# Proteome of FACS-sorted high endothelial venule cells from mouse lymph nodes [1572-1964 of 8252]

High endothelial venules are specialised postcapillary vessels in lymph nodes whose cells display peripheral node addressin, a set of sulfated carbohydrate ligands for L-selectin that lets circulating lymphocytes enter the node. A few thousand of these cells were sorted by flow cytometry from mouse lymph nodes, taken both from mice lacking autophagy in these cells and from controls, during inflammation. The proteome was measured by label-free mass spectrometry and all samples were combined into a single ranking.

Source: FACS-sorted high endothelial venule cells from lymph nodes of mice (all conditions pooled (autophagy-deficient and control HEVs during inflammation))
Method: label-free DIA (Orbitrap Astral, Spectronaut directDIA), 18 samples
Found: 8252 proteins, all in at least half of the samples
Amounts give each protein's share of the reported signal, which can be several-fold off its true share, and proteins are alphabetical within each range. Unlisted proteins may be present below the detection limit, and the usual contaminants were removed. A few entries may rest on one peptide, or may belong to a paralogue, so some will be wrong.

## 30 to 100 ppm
Gene name,Protein name
Abcd3,ATP-binding cassette sub-family D member 3
Abce1,ATP-binding cassette sub-family E member 1
Abcf1,ATP-binding cassette sub-family F member 1
Abi3,ABI gene family member 3
Acad10,Acyl-CoA dehydrogenase family member 10
Acad8,"Isobutyryl-CoA dehydrogenase, mitochondrial"
Acbd3,Golgi resident protein GCP60
Acot13,Acyl-coenzyme A thioesterase 13
Acsl1,Long-chain-fatty-acid--CoA ligase 1
Actr10,Actin-related protein 10
Actr1b,Beta-centractin
Actr5,Actin-related protein 5
Ada,Adenosine deaminase
Adcy4,Adenylate cyclase type 4
Add3,Gamma-adducin
Adpgk,ADP-dependent glucokinase
Adsl,Adenylosuccinate lyase
Agfg1,Arf-GAP domain and FG repeat-containing protein 1
Ago1,Protein argonaute-1
Ahsa1,Activator of 90 kDa heat shock protein ATPase homolog 1
Alad,Delta-aminolevulinic acid dehydratase
Aldh18a1,Delta-1-pyrroline-5-carboxylate synthase
Amy1,Alpha-amylase 1
Ano6,Anoctamin-6
Ap1g1,AP-1 complex subunit gamma-1
Ap1m1,AP-1 complex subunit mu-1
Ap3b1,AP-3 complex subunit beta-1
Arap3,"Arf-GAP with Rho-GAP domain, ANK repeat and PH domain-containing protein 3"
Arhgap18,Rho GTPase-activating protein 18
Arhgef2,Rho guanine nucleotide exchange factor 2
Arl1,ADP-ribosylation factor-like protein 1
Arl15,ADP-ribosylation factor-like protein 15
Arrb1,Beta-arrestin-1
As3mt,Arsenite methyltransferase
Ass1,Argininosuccinate synthase
Atp13a1,Endoplasmic reticulum transmembrane helix translocase
Atp2b1,Plasma membrane calcium-transporting ATPase 1
Atp5if1,"ATPase inhibitor, mitochondrial"
Atp6v1f,V-type proton ATPase subunit F
Atp6v1g1,V-type proton ATPase subunit G 1
Atrx,Transcriptional regulator ATRX
Atxn2l,Ataxin-2-like protein
B4galt4,"Beta-1,4-galactosyltransferase 4"
Bag5,BAG family molecular chaperone regulator 5
Bag6,Large proline-rich protein BAG6
Bak1,Bcl-2 homologous antagonist/killer
Bpnt2,"Golgi-resident adenosine 3',5'-bisphosphate 3'-phosphatase"
Bud31,Protein BUD31 homolog
Cab39,Calcium-binding protein 39
Capn1,Calpain-1 catalytic subunit
Carhsp1,Calcium-regulated heat stable protein 1
Caskin2,Caskin-2
Casp7,Caspase-7
Ccdc47,PAT complex subunit CCDC47
Ccl21a,C-C motif chemokine 21a
Cd2bp2,CD2 antigen cytoplasmic tail-binding protein 2
Cd74,H-2 class II histocompatibility antigen gamma chain
Cd82,CD82 antigen
Cdv3,Protein CDV3
Cemip2,Cell surface hyaluronidase
Ces1d,Carboxylesterase 1D
Chmp1a,Charged multivesicular body protein 1a
Chmp2a,Charged multivesicular body protein 2a
Chp1,Calcineurin B homologous protein 1
Chst12,Carbohydrate sulfotransferase 12
Cirbp,Cold-inducible RNA-binding protein
Clint1,Clathrin interactor 1
Cnih4,Protein cornichon homolog 4
Coa3,"Cytochrome c oxidase assembly factor 3 homolog, mitochondrial"
Col3a1,Collagen alpha-1(III) chain
Col4a2,Collagen alpha-2(IV) chain
Cops4,COP9 signalosome complex subunit 4
Copz1,Coatomer subunit zeta-1
Cpt2,"Carnitine O-palmitoyltransferase 2, mitochondrial"
Creld1,Protein disulfide isomerase Creld1
Cryz,Quinone oxidoreductase
Csk,Tyrosine-protein kinase CSK
Csnk2b,Casein kinase II subunit beta
Cstf2,Cleavage stimulation factor subunit 2
Ctla2a,Protein CTLA-2-alpha
Ctnnbl1,Beta-catenin-like protein 1
Ctps1,CTP synthase 1
Ctss,Cathepsin S
Cyrib,CYFIP-related Rac1 interactor B
Cyth1,Cytohesin-1
Dab2,Disabled homolog 2
Dbt,"Lipoamide acyltransferase component of branched-chain alpha-keto acid dehydrogenase complex, mitochondrial"
Dclk1,Serine/threonine-protein kinase DCLK1
Dctn1,Dynactin subunit 1
Ddrgk1,DDRGK domain-containing protein 1
Derl1,Derlin-1
Dnaja3,"DnaJ homolog subfamily A member 3, mitochondrial"
Dnajc11,DnaJ homolog subfamily C member 11
Dnm1l,Dynamin-1-like protein
Dock6,Dedicator of cytokinesis protein 6
Dpm1,Dolichol-phosphate mannosyltransferase subunit 1
Dync1li2,Cytoplasmic dynein 1 light intermediate chain 2
Ece1,Endothelin-converting enzyme 1
Edc4,Enhancer of mRNA-decapping protein 4
Edf1,Endothelial differentiation-related factor 1
Eea1,Early endosome antigen 1
Ehmt1,Histone-lysine N-methyltransferase EHMT1
Eif1ax,"Eukaryotic translation initiation factor 1A, X-chromosomal"
Eif3d,Eukaryotic translation initiation factor 3 subunit D
Eif3e,Eukaryotic translation initiation factor 3 subunit E
Eif3h,Eukaryotic translation initiation factor 3 subunit H
Eif4g1,Eukaryotic translation initiation factor 4 gamma 1
Eif4g2,Eukaryotic translation initiation factor 4 gamma 2
Eif5,Eukaryotic translation initiation factor 5
Eif6,Eukaryotic translation initiation factor 6
Emc2,ER membrane protein complex subunit 2
Emc8,ER membrane protein complex subunit 8
Emd,Emerin
Enpep,Glutamyl aminopeptidase
Enpp2,Autotaxin
Eny2,Transcription and mRNA export factor ENY2
Eogt,EGF domain-specific O-linked N-acetylglucosamine transferase
Ephb2,Ephrin type-B receptor 2
Eps15,Epidermal growth factor receptor substrate 15
Ero1a,ERO1-like protein alpha
Exoc4,Exocyst complex component 4
Exoc7,Exocyst complex component 7
Fam162a,Protein FAM162A
Farsa,Phenylalanine--tRNA ligase alpha subunit
Farsb,Phenylalanine--tRNA ligase beta subunit
Fgd5,"FYVE, RhoGEF and PH domain-containing protein 5"
Fhl1,Four and a half LIM domains protein 1
Fkbp4,Peptidyl-prolyl cis-trans isomerase FKBP4
Fmnl1,Formin-like protein 1
Fn1,Fibronectin
Frg1,Protein FRG1
Fundc2,FUN14 domain-containing protein 2
Fut11,GDP-fucose protein O-fucosyltransferase 4
G6pdx,Glucose-6-phosphate 1-dehydrogenase X
Galk1,Galactokinase
Gars1,Glycine--tRNA ligase
Gbp7,Guanylate-binding protein 7
Get3,ATPase GET3
Gimap5,GTPase IMAP family member 5
Gimap9,GTPase IMAP family member 9
Glmp,Glycosylated lysosomal membrane protein
Gm2663,Predicted gene 2663
Gmfb,Glia maturation factor beta
Gmfg,Glia maturation factor gamma
Gmppb,Mannose-1-phosphate guanylyltransferase catalytic subunit beta
Gnb4,Guanine nucleotide-binding protein subunit beta-4
Gns,N-acetylglucosamine-6-sulfatase
Golgb1,"Golgi autoantigen, golgin subfamily b, macrogolgin 1"
Gpr179,G-protein coupled receptor 179
Gpx7,Glutathione peroxidase 7
Gsdmd,Gasdermin-D
Gspt1,Eukaryotic peptide chain release factor GTP-binding subunit ERF3A
Gstt1,Glutathione S-transferase theta-1
Gusb,Beta-glucuronidase
H3-5/H3-3a,Histone H3.3C
Hars2,"Histidine--tRNA ligase, mitochondrial"
Hbb-bh1,Hemoglobin subunit beta-H1
Hibch,"3-hydroxyisobutyryl-CoA hydrolase, mitochondrial"
Hnrnpll,Heterogeneous nuclear ribonucleoprotein L-like
Homer3,Homer protein homolog 3
Hp,Haptoglobin
Hsbp1,Heat shock factor-binding protein 1
Hspg2,Basement membrane-specific heparan sulfate proteoglycan core protein
Ifi30,Gamma-interferon-inducible lysosomal thiol reductase
Ifit3,Interferon-induced protein with tetratricopeptide repeats 3
Igf2r,Cation-independent mannose-6-phosphate receptor
Ik,Protein Red
Impdh2,Inosine-5'-monophosphate dehydrogenase 2
Irgm2,Immunity-related GTPase family M protein 2
Isoc2a,Isochorismatase domain-containing protein 2A
Ist1,IST1 homolog
Isyna1,Inositol-3-phosphate synthase 1
Itga2,Integrin alpha-2
Itga5,Integrin alpha-5
Itih1,Inter-alpha-trypsin inhibitor heavy chain H1
Itpr3,"Inositol 1,4,5-trisphosphate-gated calcium channel ITPR3"
Itsn2,Intersectin-2
Jtb,Protein JTB
Kdr,Vascular endothelial growth factor receptor 2
Kgd4,Alpha-ketoglutarate dehydrogenase component 4
Klc1,Kinesin light chain 1
Klc4,Kinesin light chain 4
Kng1,Kininogen-1
Kpna3,Importin subunit alpha-4
Kpna6,Importin subunit alpha-7
Ktn1,Kinectin
Kxd1,KxDL motif-containing protein 1
Lama4,Laminin subunit alpha-4
Lamtor1,Ragulator complex protein LAMTOR1
Lamtor2,Ragulator complex protein LAMTOR2
Lamtor4,Ragulator complex protein LAMTOR4
Lamtor5,Ragulator complex protein LAMTOR5
Ldhb,L-lactate dehydrogenase B chain
Lemd2,LEM domain-containing protein 2
Lnpep,Leucyl-cystinyl aminopeptidase
Lpp,Lipoma-preferred partner homolog
Lrg1,Leucine-rich HEV glycoprotein
Lrrc47,Leucine-rich repeat-containing protein 47
Lrrc57,Leucine-rich repeat-containing protein 57
Lrrfip1,Leucine-rich repeat flightless-interacting protein 1
Lsp1,Lymphocyte-specific protein 1
Luc7l3,Luc7-like protein 3
Macf1,"Microtubule-actin cross-linking factor 1, isoforms 1/2/3/4"
Man2b1,Lysosomal alpha-mannosidase
Map2k5,Dual specificity mitogen-activated protein kinase kinase 5
Mapre3,Microtubule-associated protein RP/EB family member 3
Mcfd2,Multiple coagulation factor deficiency protein 2 homolog
Mfge8,Lactadherin
Mgst1,Microsomal glutathione S-transferase 1
Mia3,Transport and Golgi organization protein 1 homolog
Micos13,MICOS complex subunit MIC13
Mlec,Malectin
Mob4,MOB-like protein phocein
Mtap,S-methyl-5'-thioadenosine phosphorylase
Mthfd1,"C-1-tetrahydrofolate synthase, cytoplasmic"
Mthfd1l,"Monofunctional C1-tetrahydrofolate synthase, mitochondrial"
Mtrex,Exosome RNA helicase MTR4
Myo1e,Unconventional myosin-Ie
Napg,Gamma-soluble NSF attachment protein
Nceh1,Neutral cholesterol ester hydrolase 1
Ncln,BOS complex subunit NCLN
Ndufa3,NADH dehydrogenase [ubiquinone] 1 alpha subcomplex subunit 3
Ndufb2,"NADH dehydrogenase [ubiquinone] 1 beta subcomplex subunit 2, mitochondrial"
Ndufb6,NADH dehydrogenase [ubiquinone] 1 beta subcomplex subunit 6
Ndufb7,NADH dehydrogenase [ubiquinone] 1 beta subcomplex subunit 7
Ndufv3,"NADH dehydrogenase [ubiquinone] flavoprotein 3, mitochondrial"
Necap2,Adaptin ear-binding coat-associated protein 2
Nes,Nestin
Nfu1,"NFU1 iron-sulfur cluster scaffold homolog, mitochondrial"
Nfyc,Nuclear transcription factor Y subunit gamma
Nherf1,Na(+)/H(+) exchange regulatory cofactor NHE-RF1
Nid2,Nidogen-2
Npr1,Atrial natriuretic peptide receptor 1
Nup153,Nuclear pore complex protein Nup153
Nup62,Nuclear pore glycoprotein p62
Oat,"Ornithine aminotransferase, mitochondrial"
Ociad1,OCIA domain-containing protein 1
Oxsr1,Serine/threonine-protein kinase OSR1
Pafah1b1,Platelet-activating factor acetylhydrolase IB subunit beta
Paics,Bifunctional phosphoribosylaminoimidazole carboxylase/phosphoribosylaminoimidazole succinocarboxamide synthetase
Pcmt1,Protein-L-isoaspartate(D-aspartate) O-methyltransferase
Pcnp,PEST proteolytic signal-containing nuclear protein
Pcyt1a,Choline-phosphate cytidylyltransferase A
Pdcd10,Programmed cell death protein 10
Pdcd5,Programmed cell death protein 5
Pds5b,Sister chromatid cohesion protein PDS5 homolog B
Pef1,Peflin
Pfdn2,Prefoldin subunit 2
Pfkl,"ATP-dependent 6-phosphofructokinase, liver type"
Pgm1,Phosphoglucomutase-1
Pgp,Glycerol-3-phosphate phosphatase
Phyhip,Phytanoyl-CoA hydroxylase-interacting protein
Pip4k2a,Phosphatidylinositol 5-phosphate 4-kinase type-2 alpha
Plcd1,"1-phosphatidylinositol 4,5-bisphosphate phosphodiesterase delta-1"
Plekho2,Pleckstrin homology domain-containing family O member 2
Plod3,Multifunctional procollagen lysine hydroxylase and glycosyltransferase LH3
Plscr1,Phospholipid scramblase 1
Pmpca,Mitochondrial-processing peptidase subunit alpha
Polr2a,DNA-directed RNA polymerase II subunit RPB1
Polr2c,DNA-directed RNA polymerase II subunit RPB3
Pon2,Serum paraoxonase/arylesterase 2
Ppfibp1,Liprin-beta-1
Ppig,Peptidyl-prolyl cis-trans isomerase G
Ppih,Peptidyl-prolyl cis-trans isomerase H
Ppm1g,Protein phosphatase 1G
Ppp1r12a,Protein phosphatase 1 regulatory subunit 12A
Ppp2r2a,Serine/threonine-protein phosphatase 2A 55 kDa regulatory subunit B alpha isoform
Ppp3ca,Protein phosphatase 3 catalytic subunit alpha
Ppp3r1,Calcineurin subunit B type 1
Prcp,Lysosomal Pro-X carboxypeptidase
Prep,Prolyl endopeptidase
Prg2,Bone marrow proteoglycan
Prkaa1,5'-AMP-activated protein kinase catalytic subunit alpha-1
Prmt1,Protein arginine N-methyltransferase 1
Prpf31,U4/U6 small nuclear ribonucleoprotein Prp31
Prpf4,U4/U6 small nuclear ribonucleoprotein Prp4
Prpf40a,Pre-mRNA-processing factor 40 homolog A
Prps1,Ribose-phosphate pyrophosphokinase 1
Psmb3,Proteasome subunit beta type-3
Psmb6,Proteasome subunit beta type-6
Psmd14,26S proteasome non-ATPase regulatory subunit 14
Psmd3,26S proteasome non-ATPase regulatory subunit 3
Psmd5,26S proteasome non-ATPase regulatory subunit 5
Psmd8,26S proteasome non-ATPase regulatory subunit 8
Ptk2,Focal adhesion kinase 1
Ptpra,Receptor-type tyrosine-protein phosphatase alpha
Pvalb,Parvalbumin alpha
Pyhin1,Pyrin and HIN domain-containing protein 1
Q91V76,Ester hydrolase C11orf54 homolog
Qars1,Glutamine--tRNA ligase
Rab11fip5,Rab11 family-interacting protein 5
Rab35,Ras-related protein Rab-35
Rab5a,Ras-related protein Rab-5A
Rab8b,Ras-related protein Rab-8B
Rai14,Ankycorbin
Ranbp2,E3 SUMO-protein ligase RanBP2
Rangap1,Ran GTPase-activating protein 1
Rap2a,Ras-related protein Rap-2a
Rap2c,Ras-related protein Rap-2c
Rars1,"Arginine--tRNA ligase, cytoplasmic"
Raver1,Ribonucleoprotein PTB-binding 1
Rbm22,Pre-mRNA-splicing factor RBM22
Rcn2,Reticulocalbin-2
Rdh11,Retinol dehydrogenase 11
Rfk,Riboflavin kinase
Rheb,GTP-binding protein Rheb
Ripor1,Rho family-interacting cell polarization regulator 1
Rps6ka3,Ribosomal protein S6 kinase alpha-3
Rps6ka4,Ribosomal protein S6 kinase alpha-4
Sbds,Ribosome maturation protein SBDS
Scarf1,Scavenger receptor class F member 1
Scfd1,Sec1 family domain-containing protein 1
Sdcbp,Syntenin-1
Sdhc,"Succinate dehydrogenase cytochrome b560 subunit, mitochondrial"
Sec23b,Protein transport protein Sec23B
Sec23ip,SEC23-interacting protein
Sec63,Translocation protein SEC63 homolog
Selenbp1,Methanethiol oxidase
Selenom,Selenoprotein M
Sephs1,"Selenide, water dikinase 1"
Septin10,Septin-10
Septin4,Septin-4
Serping1,Plasma protease C1 inhibitor
Sh3bgrl2,SH3 domain-binding glutamic acid-rich-like protein 2
Sh3gl1,Endophilin-A2
Slc16a1,Monocarboxylate transporter 1
Slc28a2,Sodium/nucleoside cotransporter 2
Slc2a1,"Solute carrier family 2, facilitated glucose transporter member 1"
Slc39a7,Zinc transporter SLC39A7
Slco2a1,Solute carrier organic anion transporter family member 2A1
Smad1,Mothers against decapentaplegic homolog 1
Smarca4,SWI/SNF-related matrix-associated actin-dependent regulator of chromatin subfamily A member 4
Smarce1,SWI/SNF-related matrix-associated actin-dependent regulator of chromatin subfamily E member 1
Smchd1,Structural maintenance of chromosomes flexible hinge domain-containing protein 1
Smurf1,E3 ubiquitin-protein ligase SMURF1
Snrpb2,U2 small nuclear ribonucleoprotein B''
Snx1,Sorting nexin-1
Snx12,Sorting nexin-12
Srprb,Signal recognition particle receptor subunit beta
Srrm1,Serine/arginine repetitive matrix protein 1
Srsf11,Serine and arginine-rich splicing factor 11
Ssbp1,"Single-stranded DNA-binding protein, mitochondrial"
Ssr3,Translocon-associated protein subunit gamma
Stag1,Cohesin subunit SA-1
Stk10,Serine/threonine-protein kinase 10
Stk24,Serine/threonine-protein kinase 24
Sts,Steryl-sulfatase
Stx4,Syntaxin-4
Stxbp1,Syntaxin-binding protein 1
Sun1,SUN domain-containing protein 1
Syne1,Nesprin-1
Szt2,KICSTOR complex protein SZT2
Tagln,Transgelin
Tbca,Tubulin-specific chaperone A
Tbcb,Tubulin-folding cofactor B
Tcerg1,Transcription elongation regulator 1
Thbs4,Thrombospondin-4
Thy1,Thy-1 membrane glycoprotein
Timm44,Mitochondrial import inner membrane translocase subunit TIM44
Tlr3,Toll-like receptor 3
Tma7,Translation machinery-associated protein 7
Tmco1,Calcium load-activated calcium channel
Tmed4,Transmembrane emp24 domain-containing protein 4
Tmem33,Transmembrane protein 33
Tmtc3,Protein O-mannosyl-transferase TMTC3
Tmx2,Thioredoxin-related transmembrane protein 2
Tnip2,TNFAIP3-interacting protein 2
Tnpo1,Transportin-1
Tomm40,Mitochondrial import receptor subunit TOM40 homolog
Tor1aip2,Torsin-1A-interacting protein 2
Trim25,E3 ubiquitin/ISG15 ligase TRIM25
Triobp,TRIO and F-actin-binding protein
Trip10,Cdc42-interacting protein 4
Tsn,Translin
Twf2,Twinfilin-2
U2surp,U2 snRNP-associated SURP motif-containing protein
Ubap2l,Ubiquitin-associated protein 2-like
Ube2a,Ubiquitin-conjugating enzyme E2 A
Ube2m,NEDD8-conjugating enzyme Ubc12
Ubr4,E3 ubiquitin-protein ligase UBR4
Usp39,Ubiquitin carboxyl-terminal hydrolase 39
Usp7,Ubiquitin carboxyl-terminal hydrolase 7
Vamp8,Vesicle-associated membrane protein 8
Vbp1,Prefoldin subunit 3
Vkorc1,Vitamin K epoxide reductase complex subunit 1
Vma21,Vacuolar ATPase assembly integral membrane protein Vma21
Vps26b,Vacuolar protein sorting-associated protein 26B
Vps36,Vacuolar protein-sorting-associated protein 36
Vsir,V-type immunoglobulin domain-containing suppressor of T-cell activation
Wdr5,WD repeat-containing protein 5
Xpo1,Exportin-1
Xrn2,5'-3' exoribonuclease 2
Yy1,Transcriptional repressor protein YY1